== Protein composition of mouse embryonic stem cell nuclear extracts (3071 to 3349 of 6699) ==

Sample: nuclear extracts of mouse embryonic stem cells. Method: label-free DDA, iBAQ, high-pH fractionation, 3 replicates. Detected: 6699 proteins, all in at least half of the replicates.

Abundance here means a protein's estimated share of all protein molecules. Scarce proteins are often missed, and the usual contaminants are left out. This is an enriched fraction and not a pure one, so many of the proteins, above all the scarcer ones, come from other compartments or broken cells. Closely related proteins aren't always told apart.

Dcun1d1 (DCN1-like protein 1): 16 ppm, annotated in: nucleus and cytoplasm; Ccdc50 (Coiled-coil domain-containing protein 50): 16 ppm, annotated in: cytoplasm; Mtfr1 (Mitochondrial fission regulator 1): 16 ppm, annotated in: mitochondrion; Por (NADPH--cytochrome P450 reductase): 16 ppm, annotated in: endoplasmic reticulum; Nampt (Nicotinamide phosphoribosyltransferase): 16 ppm, annotated in: nucleus and cytoplasm; Get4 (Golgi to ER traffic protein 4 homolog): 16 ppm, annotated in: cytoplasm and cytosol; Dtd1 (D-aminoacyl-tRNA deacylase 1): 16 ppm, annotated in: nucleus and cytoplasm; Dnd1 (Dead end protein homolog 1): 16 ppm, annotated in: nucleus and cytoplasm; Gga2 (ADP-ribosylation factor-binding protein GGA2): 16 ppm, annotated in: Golgi and endosome membrane; Lgals3 (Galectin-3): 16 ppm, annotated in: cytoplasm and nucleus; Prkra (Interferon-inducible double-stranded RNA-dependent protein kinase activator A): 16 ppm, annotated in: cytoplasm and perinuclear region; Eif2b4 (Translation initiation factor eIF2B subunit delta): 16 ppm, annotated in: cytoplasm and cytosol; Tubgcp2 (Gamma-tubulin complex component 2): 16 ppm, annotated in: cytoplasm and cytoskeleton; Alg2 (Alpha-1,3/1,6-mannosyltransferase ALG2): 16 ppm, annotated in: endoplasmic reticulum; Sgta (Small glutamine-rich tetratricopeptide repeat-containing protein alpha): 16 ppm, annotated in: cytoplasm and nucleus; Prpsap1 (Phosphoribosyl pyrophosphate synthetase-associated protein 1): 16 ppm; Scamp4 (Secretory carrier-associated membrane protein 4): 16 ppm, annotated in: membrane; Ybx2 (Y-box-binding protein 2): 16 ppm, annotated in: cytoplasm and nucleus; Tpm2 (Tropomyosin beta chain): 16 ppm, annotated in: cytoplasm and cytoskeleton; Cep68 (Centrosomal protein of 68 kDa): 16 ppm, annotated in: cytoplasm and cytoskeleton; Kat5 (Histone acetyltransferase KAT5): 16 ppm, annotated in: nucleus and chromosome.
Dctn5 (Dynactin subunit 5): 16 ppm, annotated in: cytoplasm and cytoskeleton; Snx2 (Sorting nexin-2): 16 ppm, annotated in: early endosome membrane and cell projection; Arpp19 (cAMP-regulated phosphoprotein 19): 16 ppm, annotated in: cytoplasm; Dtd2 (D-aminoacyl-tRNA deacylase 2): 16 ppm, annotated in: cytoplasm; Zbtb10 (Zinc finger and BTB domain containing 10): 16 ppm; Cap1 (Adenylyl cyclase-associated protein 1): 16 ppm, annotated in: cell membrane; Gemin5 (Gem-associated protein 5): 16 ppm, annotated in: nucleus and nucleoplasm; Crem (cAMP-responsive element modulator): 15 ppm, annotated in: nucleus and cytoplasm; Faf1 (FAS-associated factor 1): 15 ppm, annotated in: nucleus; Clic1 (Chloride intracellular channel protein 1): 15 ppm, annotated in: nucleus and cytoplasm; Ccnl1 (Cyclin-L1): 15 ppm, annotated in: nucleus and nucleoplasm; Cdk8 (Cyclin-dependent kinase 8): 15 ppm, annotated in: nucleus; Mcph1 (Microcephalin): 15 ppm, annotated in: cytoplasm and cytoskeleton; Spast (Spastin): 15 ppm, annotated in: membrane and endoplasmic reticulum; Arhgef2 (Rho guanine nucleotide exchange factor 2): 15 ppm, annotated in: cytoplasm and cytoskeleton; Oxsr1 (Serine/threonine-protein kinase OSR1): 15 ppm, annotated in: cytoplasm; Ccdc167 (Coiled-coil domain-containing protein 167): 15 ppm, annotated in: membrane; Twnk (Twinkle mtDNA helicase): 15 ppm, annotated in: mitochondrion; Znf22 (Zinc finger protein 22): 15 ppm, annotated in: nucleus; Mtg1 (Mitochondrial ribosome-associated GTPase 1): 15 ppm, annotated in: mitochondrion; Hbs1l (HBS1-like protein): 15 ppm, annotated in: cytoplasm.
Decr1 (2,4-dienoyl-CoA reductase [(3E)-enoyl-CoA-producing], mitochondrial): 15 ppm, annotated in: mitochondrion; Kif18a (Kinesin-like protein KIF18A): 15 ppm, annotated in: cell projection and ruffle; Mvb12a (Multivesicular body subunit 12A): 15 ppm, annotated in: cytoplasm and cytoskeleton; Sec31a (Protein transport protein Sec31A): 15 ppm, annotated in: cytoplasm and cytoplasmic vesicle; Gbx2 (Homeobox protein GBX-2): 15 ppm, annotated in: nucleus; Ecd (Protein ecdysoneless homolog): 15 ppm, annotated in: cytoplasm and nucleus; Ino80d (INO80 complex subunit D): 15 ppm, annotated in: nucleus; Cenps (Centromere protein S): 15 ppm, annotated in: nucleus and chromosome; Mul1 (Mitochondrial ubiquitin ligase activator of NFKB 1): 15 ppm, annotated in: mitochondrion and peroxisome; Llgl2 (LLGL scribble cell polarity complex component 2): 15 ppm, annotated in: cytoplasm; Tfpt (TCF3 fusion partner homolog): 15 ppm, annotated in: nucleus; Sh3d19 (SH3 domain-containing protein 19): 15 ppm, annotated in: cytoplasm; Ddah2 (Putative hydrolase DDAH2): 15 ppm, annotated in: cytoplasm and mitochondrion; Crocc (Rootletin): 15 ppm, annotated in: cytoplasm and cytoskeleton; Ptpn1 (Tyrosine-protein phosphatase non-receptor type 1): 15 ppm, annotated in: endoplasmic reticulum; Camk2g (Calcium/calmodulin-dependent protein kinase type II subunit gamma): 15 ppm, annotated in: sarcoplasmic reticulum membrane; Clk3 (Dual specificity protein kinase CLK3): 15 ppm, annotated in: nucleus and cytoplasm; Cept1 (Choline/ethanolaminephosphotransferase 1): 15 ppm, annotated in: endoplasmic reticulum and nucleus; Rp2 (Protein XRP2): 15 ppm, annotated in: cell membrane and cell projection; N4bp2l2 (NEDD4-binding protein 2-like 2): 15 ppm; Cnot7 (CCR4-NOT transcription complex subunit 7): 15 ppm, annotated in: nucleus and cytoplasm.
Vkorc1l1 (Vitamin K epoxide reductase complex subunit 1-like protein 1): 15 ppm, annotated in: endoplasmic reticulum; Steep1 (STING ER exit protein): 15 ppm, annotated in: cytoplasm and endoplasmic reticulum; Sfr1 (Swi5-dependent recombination DNA repair protein 1 homolog): 15 ppm, annotated in: nucleus; Chd9 (Chromodomain-helicase-DNA-binding protein 9): 15 ppm, annotated in: cytoplasm and nucleus; Fbxo5 (F-box only protein 5): 15 ppm, annotated in: nucleus and cytoplasm; Cox19 (Cytochrome c oxidase assembly protein COX19): 15 ppm, annotated in: cytoplasm and cytosol; Tppp3 (Tubulin polymerization-promoting protein family member 3): 15 ppm, annotated in: cytoplasm and cytoskeleton; Stmn1 (Stathmin): 15 ppm, annotated in: cytoplasm and cytoskeleton; Znhit6 (Box C/D snoRNA protein 1): 15 ppm; Arb2a (Cotranscriptional regulator ARB2A): 15 ppm, annotated in: nucleus and cytoplasm; Ccdc51 (Mitochondrial potassium channel): 15 ppm, annotated in: mitochondrion; Esrp1 (Epithelial splicing regulatory protein 1): 15 ppm, annotated in: nucleus; Cd81 (CD81 antigen): 15 ppm, annotated in: cell membrane and basolateral cell membrane; Bcor (BCL-6 corepressor): 15 ppm, annotated in: nucleus; Yaf2 (YY1-associated factor 2): 15 ppm, annotated in: nucleus; Ngrn (Neugrin): 15 ppm, annotated in: nucleus and secreted; Setx (Probable helicase senataxin): 15 ppm, annotated in: nucleus and nucleoplasm; Des (Desmin): 15 ppm, annotated in: cytoplasm and myofibril; Drosha (Ribonuclease 3): 15 ppm, annotated in: nucleus and nucleolus; Hjurp (Holliday junction recognition protein): 15 ppm, annotated in: nucleus and nucleolus; Rab21 (Ras-related protein Rab-21): 15 ppm, annotated in: endoplasmic reticulum and Golgi.
Crkl (Crk-like protein): 15 ppm; Uqcc4 (Ubiquinol-cytochrome c reductase complex assembly factor 4): 15 ppm, annotated in: mitochondrion; Abcg2 (Broad substrate specificity ATP-binding cassette transporter ABCG2): 15 ppm, annotated in: cell membrane and apical cell membrane; Nfxl1 (Nuclear transcription factor, X-box binding-like 1): 15 ppm; Limd2 (LIM domain-containing protein 2): 15 ppm, annotated in: cytoplasm and nucleus; Coa7 (Cytochrome c oxidase assembly factor 7): 15 ppm, annotated in: mitochondrion; Ndufaf1 (Complex I intermediate-associated protein 30, mitochondrial): 15 ppm, annotated in: mitochondrion; Gm10324: 15 ppm; Rab5a (Ras-related protein Rab-5A): 15 ppm, annotated in: cell membrane and early endosome membrane; Tarbp2 (RISC-loading complex subunit TARBP2): 15 ppm, annotated in: cytoplasm and perinuclear region; Pknox1 (Homeobox protein PKNOX1): 15 ppm, annotated in: nucleus; Helz (Probable helicase with zinc finger domain): 15 ppm, annotated in: nucleus; Nme1 (Nucleoside diphosphate kinase A): 15 ppm, annotated in: cytoplasm and nucleus; Pycr3 (Pyrroline-5-carboxylate reductase 3): 14 ppm, annotated in: cytoplasm; Nrde2 (Nuclear exosome regulator NRDE2): 14 ppm, annotated in: nucleus and nucleolus; Tram1 (Translocating chain-associated membrane protein 1): 14 ppm, annotated in: endoplasmic reticulum; Dhcr24 (Delta(24)-sterol reductase): 14 ppm, annotated in: endoplasmic reticulum and Golgi; Arvcf (Splicing regulator ARVCF): 14 ppm, annotated in: cell junction and adherens junction; Gipc1 (PDZ domain-containing protein GIPC1): 14 ppm, annotated in: cytoplasm and membrane; Gstp1 (Glutathione S-transferase P 1): 14 ppm, annotated in: cytoplasm and mitochondrion; Adss2 (Adenylosuccinate synthetase isozyme 2): 14 ppm, annotated in: cytoplasm and mitochondrion.
Mpc2 (Mitochondrial pyruvate carrier 2): 14 ppm, annotated in: mitochondrion; Derl1 (Derlin-1): 14 ppm, annotated in: endoplasmic reticulum; Plpbp (Pyridoxal phosphate homeostasis protein): 14 ppm; Rnf113a2 (Ring finger protein 113A2): 14 ppm; Bola1 (BolA-like protein 1): 14 ppm, annotated in: mitochondrion; Golm2 (Protein GOLM2): 14 ppm, annotated in: membrane; Pls3 (Plastin-3): 14 ppm, annotated in: cytoplasm; Mme (Neprilysin): 14 ppm, annotated in: cell membrane; Lpcat3 (Lysophospholipid acyltransferase 5): 14 ppm, annotated in: endoplasmic reticulum; Rab11fip1 (Rab11 family-interacting protein 1): 14 ppm, annotated in: recycling endosome and cytoplasmic vesicle; Gng12 (Guanine nucleotide-binding protein G(I)/G(S)/G(O) subunit gamma-12): 14 ppm, annotated in: cell membrane; Wipf2 (WAS/WASL-interacting protein family member 2): 14 ppm, annotated in: cytoplasm and cytoskeleton; Clp1 (Polyribonucleotide 5'-hydroxyl-kinase Clp1): 14 ppm, annotated in: nucleus; Mgarp (Protein MGARP): 14 ppm, annotated in: mitochondrion; Nfs1 (Cysteine desulfurase): 14 ppm, annotated in: mitochondrion; Babam2 (BRISC and BRCA1-A complex member 2): 14 ppm, annotated in: cytoplasm and nucleus; Zfp105 (Zinc finger protein 105): 14 ppm; Zbtb14 (Zinc finger and BTB domain-containing protein 14): 14 ppm, annotated in: nucleus; Prmt5 (Protein arginine N-methyltransferase 5): 14 ppm, annotated in: cytoplasm and nucleus; Plcd3 (1-phosphatidylinositol 4,5-bisphosphate phosphodiesterase delta-3): 14 ppm, annotated in: membrane and cytoplasm; Aim2 (Interferon-inducible protein AIM2): 14 ppm, annotated in: cytoplasm and inflammasome.
Tada2b (Transcriptional adaptor 2B): 14 ppm; Eif3j1 (Eukaryotic translation initiation factor 3 subunit J-A): 14 ppm, annotated in: cytoplasm; Pola1 (DNA polymerase alpha catalytic subunit): 14 ppm, annotated in: nucleus and cytoplasm; Uqcc3 (Ubiquinol-cytochrome-c reductase complex assembly factor 3): 14 ppm, annotated in: mitochondrion; Fblim1 (Filamin-binding LIM protein 1): 14 ppm, annotated in: cell junction and focal adhesion; Med11 (Mediator of RNA polymerase II transcription subunit 11): 14 ppm, annotated in: nucleus; Lactb (Serine beta-lactamase-like protein LACTB, mitochondrial): 14 ppm, annotated in: mitochondrion; Stx6 (Syntaxin-6): 14 ppm, annotated in: Golgi and recycling endosome membrane; Mfsd10 (Major facilitator superfamily domain-containing protein 10): 14 ppm, annotated in: nucleus and cell membrane; Sephs2 (Selenide, water dikinase 2): 14 ppm; Taf2 (Transcription initiation factor TFIID subunit 2): 14 ppm, annotated in: nucleus; Ldhb (L-lactate dehydrogenase B chain): 14 ppm, annotated in: cytoplasm and mitochondrion; Pip4p1 (Type 1 phosphatidylinositol 4,5-bisphosphate 4-phosphatase): 14 ppm, annotated in: late endosome membrane and lysosome; Chd2 (Chromodomain-helicase-DNA-binding protein 2): 14 ppm, annotated in: nucleus; Mbd1 (Methyl-CpG-binding domain protein 1): 14 ppm, annotated in: nucleus and chromosome; FAM120A (Constitutive coactivator of PPAR-gamma-like protein 1): 14 ppm, annotated in: cytoplasm and cell membrane; Sun2 (SUN domain-containing protein 2): 14 ppm, annotated in: nucleus and endosome membrane; Sfn (14-3-3 protein sigma): 14 ppm, annotated in: cytoplasm and nucleus; Syn1 (Synapsin-1): 14 ppm, annotated in: synapse and Golgi; Sdf2l1 (Stromal cell-derived factor 2-like protein 1): 14 ppm, annotated in: endoplasmic reticulum; Pdk1 ([Pyruvate dehydrogenase (acetyl-transferring)] kinase isozyme 1, mitochondrial): 14 ppm, annotated in: mitochondrion.
Zbtb44 (Zinc finger and BTB domain-containing protein 44): 14 ppm, annotated in: nucleus; Haus6 (HAUS augmin-like complex, subunit 6): 14 ppm; Rps6ka1 (Ribosomal protein S6 kinase alpha-1): 14 ppm, annotated in: nucleus and cytoplasm; Bag6 (Large proline-rich protein BAG6): 14 ppm, annotated in: cytoplasm and cytosol; Znhit1 (Zinc finger HIT domain-containing protein 1): 14 ppm, annotated in: nucleus; Med20 (Mediator of RNA polymerase II transcription subunit 20): 14 ppm, annotated in: nucleus; Txndc17 (Thioredoxin domain-containing protein 17): 14 ppm, annotated in: cytoplasm; Ctsd (Cathepsin D): 14 ppm, annotated in: lysosome and melanosome; Kiaa2013 (Uncharacterized protein KIAA2013): 14 ppm, annotated in: membrane; Bcl2l13 (Bcl-2-like protein 13): 14 ppm, annotated in: mitochondrion; Tasor2 (Protein TASOR 2): 14 ppm; Fabp3 (Fatty acid-binding protein, heart): 14 ppm, annotated in: cytoplasm; Q9CWU4 (UPF0690 protein C1orf52 homolog): 14 ppm; Trmt2a (tRNA (uracil-5-)-methyltransferase homolog A): 14 ppm, annotated in: cytoplasm and cytosol; Zscan21 (Zinc finger and SCAN domain-containing protein 21): 14 ppm, annotated in: nucleus; Lrch4 (Leucine-rich repeat and calponin homology domain-containing protein 4): 14 ppm, annotated in: cell membrane; Gpalpp1 (GPALPP motifs-containing protein 1): 14 ppm; Thap1 (THAP domain-containing protein 1): 14 ppm, annotated in: nucleus and nucleoplasm; Prpf40b (Pre-mRNA-processing factor 40 homolog B): 14 ppm, annotated in: nucleus; Eif2b3 (Translation initiation factor eIF2B subunit gamma): 14 ppm; Mrpl42 (Large ribosomal subunit protein mL42): 14 ppm, annotated in: mitochondrion.
Tln2 (Talin-2): 14 ppm, annotated in: cytoplasm and cell junction; Ifrd1 (Interferon-related developmental regulator 1): 14 ppm; Tm9sf2 (Transmembrane 9 superfamily member 2): 14 ppm, annotated in: endosome membrane and Golgi; Med29 (Mediator of RNA polymerase II transcription subunit 29): 14 ppm, annotated in: nucleus; Nubp2 (Cytosolic Fe-S cluster assembly factor NUBP2): 14 ppm, annotated in: nucleus and cytoplasm; Mpdu1 (Mannose-P-dolichol utilization defect 1 protein): 14 ppm, annotated in: membrane; Arl6ip1 (ADP-ribosylation factor-like protein 6-interacting protein 1): 14 ppm, annotated in: endomembrane system and endoplasmic reticulum; Ufsp2 (Ufm1-specific protease 2): 14 ppm, annotated in: endoplasmic reticulum and cytoplasm; Kmt2d (Histone-lysine N-methyltransferase 2D): 14 ppm, annotated in: nucleus; Hk1 (Hexokinase-1): 14 ppm, annotated in: mitochondrion and cytoplasm; Rmi2 (RecQ-mediated genome instability protein 2): 14 ppm, annotated in: nucleus; Prkcsh (Glucosidase 2 subunit beta): 14 ppm, annotated in: endoplasmic reticulum; Rab5b (Ras-related protein Rab-5B): 14 ppm, annotated in: cell membrane and early endosome membrane; Shcbp1 (SHC SH2 domain-binding protein 1): 14 ppm, annotated in: midbody and cytoplasm; Sfmbt2 (Scm-like with four MBT domains protein 2): 14 ppm, annotated in: nucleus; Abi2 (Abl interactor 2): 14 ppm, annotated in: cell projection and lamellipodium; Pigk (GPI-anchor transamidase): 14 ppm, annotated in: endoplasmic reticulum; Bri3bp (BRI3-binding protein): 14 ppm, annotated in: mitochondrion; Camsap3 (Calmodulin-regulated spectrin-associated protein 3): 14 ppm, annotated in: cytoplasm and cytoskeleton; Topors (E3 ubiquitin-protein ligase Topors): 14 ppm, annotated in: nucleus and pml body; Timmdc1 (Complex I assembly factor TIMMDC1, mitochondrial): 14 ppm, annotated in: mitochondrion.
Sucla2 (Succinate--CoA ligase [ADP-forming] subunit beta, mitochondrial): 14 ppm, annotated in: mitochondrion; Msh3 (DNA mismatch repair protein): 14 ppm; Grb2 (Growth factor receptor-bound protein 2): 13 ppm, annotated in: nucleus and cytoplasm; Hmgn3 (High mobility group nucleosome-binding domain-containing protein 3): 13 ppm, annotated in: nucleus; Pacsin3 (Protein kinase C and casein kinase II substrate protein 3): 13 ppm, annotated in: cytoplasm and cell membrane; Zcchc7 (Zinc finger CCHC domain-containing protein 7): 13 ppm, annotated in: nucleus and nucleolus; Klf12 (Krueppel-like factor 12): 13 ppm, annotated in: nucleus; Plgrkt (Plasminogen receptor (KT)): 13 ppm, annotated in: cell membrane; Aamp (Angio-associated migratory cell protein): 13 ppm; Lmo7 (LIM domain only 7): 13 ppm; Tbc1d10a (TBC1 domain family member 10A): 13 ppm, annotated in: cell projection and microvillus; Dhfr (Dihydrofolate reductase): 13 ppm, annotated in: mitochondrion and cytoplasm; Bnip3 (BCL2/adenovirus E1B 19 kDa protein-interacting protein 3): 13 ppm, annotated in: mitochondrion; Gpatch11 (G patch domain-containing protein 11): 13 ppm, annotated in: chromosome and centromere; Inpp5d (Phosphatidylinositol 3,4,5-trisphosphate 5-phosphatase 1): 13 ppm, annotated in: cytoplasm and cell membrane; Usp3 (Ubiquitin carboxyl-terminal hydrolase 3): 13 ppm, annotated in: nucleus and cytoplasm; Pold3 (DNA polymerase delta subunit 3): 13 ppm, annotated in: cytoplasm and nucleus; Specc1 (Cytospin-B): 13 ppm, annotated in: nucleus and membrane; Yif1a (Protein YIF1A): 13 ppm, annotated in: endoplasmic reticulum and Golgi; Tmem230 (Transmembrane protein 230): 13 ppm, annotated in: membrane and cytoplasmic vesicle; Peg10 (Retrotransposon-derived protein PEG10): 13 ppm, annotated in: extracellular vesicle membrane and cytoplasm.
Kdm2b (Lysine-specific demethylase 2B): 13 ppm, annotated in: nucleus and nucleolus; Map2k3 (Dual specificity mitogen-activated protein kinase kinase 3): 13 ppm; Znf318 (Zinc finger protein 318): 13 ppm, annotated in: nucleus; Galnt1 (Polypeptide N-acetylgalactosaminyltransferase 1): 13 ppm, annotated in: Golgi and secreted; Itga6 (Integrin alpha-6): 13 ppm, annotated in: cell membrane; Rfx2 (DNA-binding protein RFX2): 13 ppm, annotated in: nucleus and cytoplasm; Adrm1 (Proteasomal ubiquitin receptor ADRM1): 13 ppm, annotated in: cytoplasm and nucleus; Dnajc10 (DnaJ homolog subfamily C member 10): 13 ppm, annotated in: endoplasmic reticulum; Xpo4 (Exportin-4): 13 ppm, annotated in: cytoplasm and nucleus; Taf1a (TATA box-binding protein-associated factor RNA polymerase I subunit A): 13 ppm, annotated in: nucleus and nucleolus; Lamb1 (Laminin subunit beta-1): 13 ppm, annotated in: secreted and extracellular space; Mbtd1 (MBT domain-containing protein 1): 13 ppm, annotated in: nucleus and chromosome; Nans (N-acetylneuraminate-9-phosphate synthase): 13 ppm, annotated in: cytoplasm; Decr2 (Peroxisomal 2,4-dienoyl-CoA reductase [(3E)-enoyl-CoA-producing]): 13 ppm, annotated in: peroxisome; Fth1 (Ferritin heavy chain): 13 ppm, annotated in: cytoplasm and cytoplasmic vesicle; Reps1 (RalBP1-associated Eps domain-containing protein 1): 13 ppm, annotated in: membrane and clathrin-coated pit; Eapp (E2F-associated phosphoprotein): 13 ppm, annotated in: cytoplasm and nucleus; Sh3bgrl3 (SH3 domain-binding glutamic acid-rich-like protein 3): 13 ppm, annotated in: cytoplasm and cytosol; Brcc3 (Lys-63-specific deubiquitinase BRCC36): 13 ppm, annotated in: nucleus and cytoplasm; Tmed1 (Transmembrane emp24 domain-containing protein 1): 13 ppm, annotated in: cell membrane and endoplasmic reticulum; Cep41 (Centrosomal protein of 41 kDa): 13 ppm, annotated in: cytoplasm and cytoskeleton.
Ifi30 (Gamma-interferon-inducible lysosomal thiol reductase): 13 ppm, annotated in: secreted and lysosome; Med16 (Mediator of RNA polymerase II transcription subunit 16): 13 ppm, annotated in: nucleus; Nub1 (NEDD8 ultimate buster 1): 13 ppm, annotated in: nucleus; Gatad1 (GATA zinc finger domain-containing protein 1): 13 ppm, annotated in: nucleus; Setd3 (Actin-histidine N-methyltransferase): 13 ppm, annotated in: cytoplasm and nucleus; Agpat4 (1-acyl-sn-glycerol-3-phosphate acyltransferase delta): 13 ppm, annotated in: endoplasmic reticulum; Sars1 (Serine--tRNA ligase, cytoplasmic): 13 ppm, annotated in: cytoplasm and nucleus; Spice1 (Spindle and centriole-associated protein 1): 13 ppm, annotated in: cytoplasm and cytoskeleton; Dusp12 (Dual specificity protein phosphatase 12): 13 ppm, annotated in: nucleus and cytoplasm; Pdzd11 (PDZ domain-containing protein 11): 13 ppm, annotated in: cytoplasm and cell junction; Txndc5 (Thioredoxin domain-containing protein 5): 13 ppm, annotated in: endoplasmic reticulum; Zic5 (Zinc finger protein ZIC 5): 13 ppm, annotated in: nucleus; Slx4ip (Protein SLX4IP): 13 ppm; Mrps11 (Small ribosomal subunit protein uS11m): 13 ppm, annotated in: mitochondrion; Usp42 (Ubiquitin carboxyl-terminal hydrolase 42): 13 ppm; Washc5 (WASH complex subunit 5): 13 ppm, annotated in: cytoplasm and cytosol; Xrn1 (5'-3' exoribonuclease 1): 13 ppm, annotated in: cytoplasm; Trmt10a (tRNA methyltransferase 10 homolog A): 13 ppm, annotated in: nucleus and nucleolus; Gabpb1 (GA-binding protein subunit beta-1): 13 ppm, annotated in: nucleus; Acsl4 (Long-chain-fatty-acid--CoA ligase 4): 13 ppm, annotated in: mitochondrion and peroxisome; Cryzl1 (Quinone oxidoreductase-like protein 1): 13 ppm, annotated in: early endosome.
Arl10 (ADP-ribosylation factor-like protein 10): 13 ppm; Psmb2 (Proteasome subunit beta type-2): 13 ppm, annotated in: cytoplasm and nucleus; Rogdi (Protein rogdi homolog): 13 ppm, annotated in: nucleus and presynapse; Hrob (Homologous recombination OB-fold protein): 13 ppm, annotated in: nucleus and chromosome; Dtnb (Dystrobrevin beta): 13 ppm, annotated in: cytoplasm and postsynaptic density; Ndufaf4 (NADH dehydrogenase [ubiquinone] 1 alpha subcomplex assembly factor 4): 13 ppm, annotated in: mitochondrion and membrane; Gcat (2-amino-3-ketobutyrate coenzyme A ligase, mitochondrial): 13 ppm, annotated in: mitochondrion and nucleus; Mbnl2 (Muscleblind-like protein 2): 13 ppm, annotated in: nucleus and cytoplasm; Vps16 (Vacuolar protein sorting-associated protein 16 homolog): 13 ppm, annotated in: late endosome membrane and lysosome; Prorp (Mitochondrial ribonuclease P catalytic subunit): 13 ppm, annotated in: mitochondrion; Brca2 (Breast cancer type 2 susceptibility protein homolog): 13 ppm, annotated in: nucleus and cytoplasm; Otub1 (Ubiquitin thioesterase OTUB1): 13 ppm, annotated in: cytoplasm; Tax1bp1 (Tax1-binding protein 1 homolog): 13 ppm, annotated in: cytoplasm and mitochondrion; Klf9 (Krueppel-like factor 9): 13 ppm, annotated in: nucleus; Sec23a (Protein transport protein Sec23A): 13 ppm, annotated in: cytoplasmic vesicle and copii-coated vesicle membrane; Ccdc93 (Coiled-coil domain-containing protein 93): 13 ppm, annotated in: early endosome; Pttg1 (Securin): 13 ppm, annotated in: cytoplasm and nucleus; Eif4ebp1 (Eukaryotic translation initiation factor 4E-binding protein 1): 13 ppm, annotated in: cytoplasm and nucleus; Jpt1 (Jupiter microtubule associated homolog 1): 13 ppm, annotated in: nucleus and cytoplasm; Anpep (Aminopeptidase N): 13 ppm, annotated in: cell membrane; Lsm12 (Protein LSM12): 13 ppm, annotated in: cytoplasm.
Tubb2b (Tubulin beta-2B chain): 13 ppm, annotated in: cytoplasm and cytoskeleton; Cenpo (Centromere protein O): 13 ppm, annotated in: nucleus and chromosome; Ranbp10 (Ran-binding protein 10): 12 ppm, annotated in: cytoplasm and nucleus; Naa20 (N-alpha-acetyltransferase 20): 12 ppm, annotated in: cytoplasm and nucleus; Septin8 (Septin-8): 12 ppm, annotated in: cytoplasm and cytoskeleton; Cldnd1 (Claudin domain-containing protein 1): 12 ppm, annotated in: cell junction and tight junction.